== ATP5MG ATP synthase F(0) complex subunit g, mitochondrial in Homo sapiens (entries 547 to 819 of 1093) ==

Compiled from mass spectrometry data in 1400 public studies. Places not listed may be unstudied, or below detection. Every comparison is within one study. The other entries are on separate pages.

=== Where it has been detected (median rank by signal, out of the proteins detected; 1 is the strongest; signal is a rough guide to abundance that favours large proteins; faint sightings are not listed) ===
C-28/I2 cells | #1200 of 3800 (1 study)
MDA-MB-468 cells | #1500 of 5600 (5 studies, 770 to 2900)
esophagus | #1300 of 4600 (4 studies, 640 to 1400)
CD8+ T cell clones | #1000 of 2800 (1 study)
UT-7 cells | #1500 of 5900 (1 study)
CCRF-CEM cells | #1200 of 3600 (1 study)
acute myeloid leukemia cells | #1300 of 4300 (1 study)
umbilical cord blood | #930 of 2200 (1 study)
SK-N-SH cells (Homo sapiens with West Nile virus) | #1100 of 3200 (1 study)
oral squamous cell carcinoma | #1400 of 4600 (1 study)
Tig120 fibroblasts | #1200 of 3500 (1 study)
internal thoracic artery endothelial cells | #1100 of 3000 (1 study)
KG-1a cells | #1600 of 6000 (1 study)
fibroblasts (Homo sapiens with human cytomegalovirus) | #1600 of 6600 (1 study)
AC16 cells (Homo sapiens with Severe acute respiratory syndrome coronavirus 2) | #1300 of 4400 (1 study)
KCNR cells | #1900 of 8700 (1 study)
placental villi | #1200 of 3200 (1 study)
Caco-2 cells (Homo sapiens with Severe acute respiratory syndrome coronavirus 2) | #1400 of 5100 (4 studies, 980 to 2200)
HFE cells | #830 of 1700 (1 study)
1BR3-hTERT cells | #1700 of 7400 (1 study)
A549 cells (Homo sapiens with Human adenovirus C serotype 5) | #1500 of 5600 (1 study)
intervertebral disc | #760 of 1400 (1 study)
CD8+ T cells | #1000 of 2600 (3 studies, 130 to 1300)
esophageal epithelium | #1000 of 2500 (1 study)
HSB-2 cells | #1200 of 3300 (1 study)
limbal epithelial stem cells | #1300 of 4100 (1 study)
kidney tubulointerstitium | #1700 of 6800 (1 study)
P12-ICHIKAWA cells | #1200 of 3300 (1 study)
ocular surface | #830 of 1600 (1 study)
infrarenal aorta | #1000 of 2300 (1 study)
KM12 cells | #1600 of 5500 (2 studies, 200 to 2900)
carotid atherosclerotic plaque | #1200 of 3000 (2 studies, 850 to 1500)
NLF cells | #1300 of 3600 (1 study)
sputum | #990 of 2200 (2 studies, 830 to 1100)
SK-MEL-239 cells | #1400 of 4700 (1 study)
HUVEC-CS cells | #1600 of 5900 (1 study)
OMM2.3 cells | #1200 of 3300 (1 study)
H226 cells | #1200 of 3100 (1 study)
Huh7 cells (Homo sapiens with SARS coronavirus) | #1700 of 6500 (1 study)
Flp-In 293 cells | #1900 of 7700 (1 study)
SaOS-2 cells | #1800 of 7000 (1 study)
bone marrow reticulocytes | #890 of 1700 (1 study)
skull bone marrow | #1400 of 4300 (1 study)
MOLT-4 cells | #1600 of 5600 (2 studies, 1300 to 1900)
hESC-derived organoids | #1800 of 7200 (1 study)
N/TERT keratinocytes | #1500 of 4700 (1 study)
endothelial cells | #1100 of 2700 (2 studies, 400 to 1800)
pericytes (Homo sapiens with Severe acute respiratory syndrome coronavirus 2) | #1700 of 6500 (1 study)
GP2d cells | #1700 of 6200 (1 study)
tumor | #1700 of 6200 (1 study)
tonsil | #1300 of 3600 (2 studies, 1000 to 1600)
iPSC-derived myoblasts | #1600 of 5700 (1 study)
A1847 cells | #1400 of 4400 (1 study)
RT-112 cells | #1100 of 2600 (1 study)
RPE1 cells | #1200 of 3000 (5 studies, 610 to 1400)
stem cell-derived cerebral organoids | #1600 of 5600 (1 study)
iPSC-derived cortical neurons | #1600 of 5500 (2 studies, 340 to 2900)
dermal microvascular endothelial cells | #1800 of 6700 (2 studies, 480 to 3100)
MAST109 cells | #2000 of 8700 (1 study)
neutrophils | #1200 of 3000 (4 studies, 620 to 1500)
MOLT-16 cells | #1300 of 3400 (1 study)
myoblasts | #1100 of 2700 (2 studies, 970 to 1300)
pericytes (Homo sapiens with Human immunodeficiency virus 1 with Severe acute respiratory syndrome coronavirus 2) | #1800 of 6500 (1 study)
CD3+ T cells | #1200 of 3100 (1 study)
KARPAS-45 cells | #1300 of 3400 (1 study)
cancer-associated fibroblasts | #1800 of 6700 (2 studies, 1500 to 2100)
PEER cells | #1300 of 3400 (1 study)
bone marrow mesenchymal progenitor cells | #1300 of 3500 (1 study)
Hs 766T cells | #1200 of 2700 (1 study)
SK-N-SH cells (Homo sapiens with Japanese encephalitis virus) | #1300 of 3200 (1 study)
451Lu cells | #1400 of 4000 (1 study)
BPH1 cells | #880 of 1600 (1 study)
myoblasts (Homo sapiens with Zika virus) | #1300 of 3300 (1 study)
HPAF-II cells | #1200 of 2700 (3 studies, 650 to 1600)
H4 cells | #1600 of 5100 (1 study)
SET-2 cells | #1700 of 5900 (1 study)
ovarian clear cell carcinoma cells | #1700 of 6100 (1 study)
pancreatic islets | #1500 of 4700 (3 studies, 390 to 1600)
WPMY-1 cells | #1200 of 3100 (1 study)
coronary artery smooth muscle cells | #1300 of 3600 (2 studies, 1200 to 1500)
pancreatic tumor | #1600 of 5100 (4 studies, 1100 to 4300)
U937 cells | #1600 of 5400 (6 studies, 820 to 3600)
metastatic tumor | #1000 of 2100 (1 study)
aortic smooth muscle cells | #1700 of 5300 (1 study)
Expi293F cells | #1300 of 3400 (1 study)
ovarian carcinoma | #1500 of 4400 (1 study)
endometrium | #1400 of 4000 (1 study)
U1 cells (Homo sapiens with Human immunodeficiency virus 1) | #1900 of 6400 (1 study)
trigeminal ganglion | #1100 of 2300 (1 study)
MD55A3 cells | #2100 of 7700 (1 study)
SW48 cells | #1400 of 3400 (1 study)
OV81.2 cells | #2000 of 7200 (1 study)
naive B cells | #1000 of 1800 (1 study)
ALL-SIL cells | #1400 of 3300 (1 study)
WM-266-4 cells | #1200 of 2500 (1 study)
cortical organoids | #1700 of 4900 (4 studies, 1200 to 2300)
OKF6/TERT1 cells | #1500 of 4100 (1 study)
myospheres | #1200 of 2500 (1 study)
mesenchymal stem cells | #1700 of 5100 (4 studies, 1100 to 3100)
stem cell-derived islets | #1600 of 4700 (1 study)
prostate tumor xenograft | #930 of 1500 (1 study)
bone marrow stromal cells | #1300 of 2800 (2 studies, 760 to 1800)
KYSE-270 cells | #2200 of 8300 (1 study)
HPAC cells | #1900 of 6100 (1 study)
Mast97 cells | #2300 of 8700 (1 study)
pancreatic tumor stroma | #1100 of 1900 (1 study)
mesangial cells | #2000 of 6800 (1 study)
synovial membrane | #2100 of 7000 (1 study)
RPTEC/TERT1 cells | #1400 of 3300 (2 studies, 1400 to 1500)
colorectal cancer organoids | #1700 of 4600 (4 studies, 410 to 2400)
synovial fibroblasts | #1900 of 6000 (1 study)
HK-2 cells (Homo sapiens with Severe acute respiratory syndrome coronavirus 2) | #1700 of 4300 (1 study)
LM3 cells | #1800 of 5300 (1 study)
SK-N-BE(2) cells (Homo sapiens with Human alphaherpesvirus 3) | #1900 of 5600 (1 study)
trophoblast stem cells | #1800 of 5200 (2 studies, 650 to 3000)
ACHN cells | #1500 of 3400 (1 study)
bronchial epithelial cells | #1500 of 3600 (2 studies, 460 to 2600)
epithelial cells | #1400 of 2900 (1 study)
iPSC-derived retinal pigment epithelium | #2200 of 7600 (1 study)
KMS-34 cells | #1800 of 4700 (1 study)
HFFF2 cells (Homo sapiens with Human betaherpesvirus 5) | #2200 of 6800 (1 study)
SW1990 cells | #2200 of 7000 (1 study)
SU-DIPGXIII cells | #1300 of 2600 (1 study)
MRC-5 cells | #1800 of 4700 (2 studies, 1100 to 2500)
OE19 cells | #1500 of 3200 (1 study)
ECRF24 cells | #1500 of 3300 (1 study)
breast cell lines | #1300 of 2300 (1 study)
cartilage chondrocytes | #1500 of 3100 (1 study)
BJ-5ta cells | #2100 of 6400 (1 study)
Ewing sarcoma xenograft tumors (Homo sapiens with Mus musculus) | #2000 of 5600 (1 study)
PL45 cells | #1300 of 2500 (1 study)
SK-BR-3 cells | #2000 of 5600 (3 studies, 870 to 3200)
honeycomb cyst airway | #1600 of 3500 (1 study)
oocytes | #1200 of 1900 (1 study)
A549 cells (Homo sapiens with Severe acute respiratory syndrome coronavirus 2) | #1700 of 4100 (4 studies, 940 to 2900)
OVCAR-8 cells | #2200 of 6300 (2 studies, 1300 to 3100)
1321N1 cells | #2800 of 11000 (1 study)
SW480 and SW620 cells | #1700 of 3700 (1 study)
OE33 cells | #1800 of 4600 (2 studies, 1400 to 2300)
ARPE-19 cells | #2200 of 6600 (2 studies, 530 to 3900)
exocrine pancreas parenchyma | #1400 of 2500 (1 study)
adipose-derived stem cells | #1500 of 3100 (1 study)
BT-549 cells | #2300 of 7000 (3 studies, 800 to 3600)
pancreatic stroma | #1200 of 2000 (1 study)
small airway | #1400 of 2600 (1 study)
lymphoma cell lines | #2700 of 9100 (1 study)
MDA-MB-436 cells | #1100 of 1600 (1 study)
alveolar type 2 epithelial cells | #1400 of 2600 (1 study)
LNCaP-abl cells | #1200 of 1900 (1 study)
Caki-1 cells | #1600 of 3400 (1 study)
midbrain organoids | #1900 of 4400 (2 studies, 1500 to 2200)
lymphoblastoid cells | #1700 of 3600 (2 studies, 1300 to 2100)
H1688 cells | #1300 of 2200 (1 study)
TEX cells | #2300 of 6800 (1 study)
melanoma | #2500 of 7300 (3 studies, 690 to 3200)
Caki-2 cells | #1600 of 3300 (1 study)
SNU-C5 cells (Homo sapiens with Escherichia coli) | #2800 of 9100 (1 study)
pluripotent stem cell-derived neurons | #1800 of 4100 (1 study)
K029A cells | #2400 of 6600 (1 study)
THP-1 macrophages (Homo sapiens with Vaccinia virus) | #2500 of 7200 (1 study)
hTERT RPE-1 cells | #2600 of 7800 (2 studies, 2000 to 3200)
A431/CCKBR cells | #1700 of 3500 (1 study)
meibomian gland carcinoma cells | #1800 of 3800 (1 study)
WI-38 cells | #1500 of 2500 (1 study)
NB4 cells | #2100 of 4900 (2 studies, 1500 to 2700)
92-1 cells | #1600 of 2900 (1 study)
HaCaT cells (Homo sapiens with Human alphaherpesvirus 1) | #2200 of 5800 (1 study)
SiHa cells (Homo sapiens with Human papillomavirus type 16) | #1900 of 3900 (1 study)
gingival crevicular fluid (Homo sapiens with microbial community) | #1500 of 2500 (1 study)
conventional CD4+ T cells | #1600 of 3000 (1 study)
fibroblastic foci | #1600 of 2700 (1 study)
iPSC-derived neural cells | #2800 of 8300 (1 study)
pancreatic neuroendocrine neoplasm | #2600 of 7000 (1 study)
regulatory T cells | #1700 of 3100 (1 study)
SNU-C5 cells | #2800 of 8000 (1 study)
tear fluid | #1700 of 3100 (3 studies, 1000 to 1800)
SCaBER cells | #2300 of 5400 (1 study)
kidney tubular epithelial cells | #3000 of 9200 (1 study)
bronchial epithelial cells (Homo sapiens with Severe acute respiratory syndrome-related coronavirus) | #2300 of 5400 (1 study)
thymus | #1700 of 3100 (1 study)
OCI-Ly1 cells | #2800 of 7900 (1 study)
HFFF-TERT fibroblasts (Homo sapiens with Vaccinia virus) | #2700 of 6900 (2 studies, 1700 to 3600)
QH cells | #1900 of 3500 (1 study)
MCF7 and T47D cells | #2800 of 7400 (1 study)
HFFF-TERT fibroblasts | #2700 of 6900 (2 studies, 1800 to 3600)
BeWo b30 cells | #2100 of 4000 (1 study)
HPDE cells | #1700 of 2500 (1 study)
A549-hACE2 cells | #2700 of 6700 (1 study)
OECM-1 cells | #2700 of 6700 (1 study)
trophectoderm stem cells | #1800 of 3000 (1 study)
SUIT-2 cells | #1700 of 2500 (1 study)
Burkitt lymphoma tumor | #2300 of 4900 (1 study)
MRC-5 cells (Homo sapiens with Simian adenovirus Y25 with Severe acute respiratory syndrome coronavirus 2) | #2600 of 5900 (1 study)
MDA-MB-231-LM2 cells | #2500 of 5600 (1 study)
Hs 578T cells | #2600 of 5600 (2 studies, 1500 to 3600)
H1792 cells | #1900 of 2900 (1 study)
circulating osteoprogenitor cells | #1800 of 2900 (1 study)
metastatic pancreatic ductal adenocarcinoma tumor | #2900 of 7000 (1 study)
LOUCY cells | #2100 of 3600 (1 study)
testis | #2700 of 5700 (1 study)
urothelial tumoroids | #2200 of 3800 (1 study)
SU.86.86 cells | #3100 of 7900 (1 study)
NCI-H838 cells | #2000 of 3100 (1 study)
urothelial tumor cells | #2200 of 3700 (1 study)
HFFF2 cells | #2900 of 6700 (1 study)
A549-hACE2 cells (Homo sapiens with Severe acute respiratory syndrome coronavirus 2) | #2900 of 6700 (1 study)
pancreatic cancer cell lines | #2100 of 3500 (1 study)
HFFF-TERT fibroblasts (Homo sapiens with human cytomegalovirus) | #2800 of 5800 (1 study)
cancer cell lines | #3100 of 6900 (2 studies, 2400 to 3700)
A-498 cells | #3200 of 7400 (1 study)
MEL202 R625G-DEG cells | #3300 of 7900 (1 study)
HFF-1 cells (Homo sapiens with Monkeypox virus) | #2100 of 3000 (1 study)
A549 cells (Homo sapiens with Simian adenovirus Y25 with Severe acute respiratory syndrome coronavirus 2) | #3000 of 6400 (1 study)
lung microvascular endothelial cells | #2600 of 4600 (1 study)
bone marrow stromal stem cells | #2300 of 3700 (1 study)
bronchial epithelial cells (Homo sapiens with Severe acute respiratory syndrome coronavirus 2) | #2800 of 5400 (1 study)
NCI-H929 cells | #3500 of 8500 (1 study)
NCI-H1568 cells | #3200 of 7200 (1 study)
HLE-B3 cells | #2600 of 4600 (1 study)
KM12L4a cells | #2900 of 5600 (1 study)
NALM-6 cells | #3600 of 8100 (1 study)
COR-L24 cells | #3700 of 8500 (1 study)
luminal progenitor cells | #3100 of 5800 (1 study)
HCCLM3 cells | #3100 of 5800 (1 study)
T2 cells | #2800 of 4700 (1 study)
fibroblasts (Homo sapiens with Human betaherpesvirus 5) | #3500 of 6900 (1 study)
HFFF-TERT fibroblasts (Homo sapiens with Human betaherpesvirus 5) | #3500 of 7000 (2 studies, 3300 to 3700)
Ishikawa cells | #3200 of 5400 (2 studies, 2400 to 3900)
dental pulp stem cells | #2900 of 4400 (1 study)
cervical squamous cell carcinoma cells | #3500 of 6300 (1 study)
nasal mucosa | #2800 of 4000 (1 study)
naive pluripotent stem cells | #2900 of 4300 (1 study)
BT40 cells | #3100 of 4600 (1 study)
urothelial cells (Homo sapiens with BK polyomavirus) | #4000 of 7500 (1 study)
embryoid bodies | #3900 of 7200 (1 study)
renal proximal tubular epithelial cells (Homo sapiens with BK polyomavirus) | #4000 of 7500 (1 study)
urothelial cells | #4000 of 7500 (1 study)
renal proximal tubular epithelial cells | #4100 of 7500 (1 study)
fibroblasts (Homo sapiens with Murine respirovirus) | #4100 of 7300 (1 study)
JJN-3 cells | #4400 of 8400 (1 study)
KBM-7 cells | #4700 of 7500 (1 study)
RC-K8 cells | #5100 of 7800 (1 study)

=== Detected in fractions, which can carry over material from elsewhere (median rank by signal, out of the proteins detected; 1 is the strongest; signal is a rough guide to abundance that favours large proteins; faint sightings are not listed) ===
K562 cells, mitochondria insoluble fraction | #6 of 2700 (1 study)
induced pluripotent stem cells, mitochondria-enriched membranes | #13 of 3300 (1 study)
fibroblasts, mitochondria-enriched membranes | #35 of 3100 (1 study)
U2OS cells, mitochondria-enriched membranes | #40 of 3900 (1 study)
umbilical vein endothelial cells, mitochondria | #36 of 2900 (1 study)
HEK293T cells, mitochondria | #44 of 2800 (3 studies, 17 to 66)
U2OS cells, mitochondrial membranes | #60 of 3600 (1 study)
HAP1 cells, mitochondria | #60 of 2700 (1 study)
myeloma plasma cells, cell surface | #58 of 2000 (1 study)
K562 cells, mitochondria | #77 of 3100 (1 study)
HEK293T cells, lysosomes | #74 of 2700 (1 study)
K562 cells, mitochondria soluble fraction | #76 of 2200 (1 study)
IMR-90 cells, soluble fraction | #150 of 7100 (1 study)
substantia nigra, neuromelanin granules | #80 of 1800 (1 study)
foreskin fibroblasts, cytoplasm | #160 of 5900 (1 study)
MCF7 cells, membrane and organelle fraction | #90 of 1800 (1 study)
Kelly cells, plasma membrane | #130 of 3400 (1 study)
SHEP21N cells, membranes | #140 of 3200 (1 study)
kidney tubulointerstitium, cellular fraction | #110 of 2000 (1 study)
IMR-5 cells, plasma membrane | #180 of 4500 (1 study)
AMO-1 cells, cell surface | #140 of 2600 (3 studies, 110 to 190)
umbilical vein endothelial cells, mitochondria (Homo sapiens with Acinetobacter baumannii) | #140 of 2600 (1 study)
glomerulus, cellular fraction | #140 of 2300 (1 study)
RPMI 8226 cells, cell surface | #160 of 2900 (2 studies, 130 to 180)
P493-6 cells, membranes | #150 of 2700 (1 study)
SK-N-BE(2)-C cells, plasma membrane | #210 of 4900 (1 study)
substantia nigra, synaptosomes | #97 of 1100 (1 study)
L363 cells, cell surface | #180 of 3000 (1 study)
brain white matter, myelin | #230 of 4600 (1 study)
HCT116 cells, mitochondria | #160 of 1900 (2 studies, 44 to 270)
NCCIT cells, membranes | #220 of 3400 (1 study)